Canis lupus TGFBR1 (Receptor protein serine/threonine kinase) [J9NST9]

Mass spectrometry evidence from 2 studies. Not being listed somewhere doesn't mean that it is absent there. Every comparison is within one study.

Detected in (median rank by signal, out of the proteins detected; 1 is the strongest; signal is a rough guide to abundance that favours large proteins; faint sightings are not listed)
- endothelial colony-forming cells: rank 3100 of 7200 (1 study)

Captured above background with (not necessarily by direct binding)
- anti-GFP pull-downs from MDCK-C7 cells expressing tagged human claudins or GFP | claudin 10b pull-down vs GFP alone | 5.9-fold (n=4)
- anti-GFP pull-downs from MDCK-C7 cells expressing tagged human claudins or GFP | claudin 11 pull-down vs GFP alone | 12-fold (n=4)
- anti-GFP pull-downs from MDCK-C7 cells expressing tagged human claudins or GFP | claudin 12 pull-down vs GFP alone | 6.1-fold (n=4)
- anti-GFP pull-downs from MDCK-C7 cells expressing tagged human claudins or GFP | claudin 14 pull-down vs GFP alone | 2.2-fold (n=4); this study has 6 more such comparisons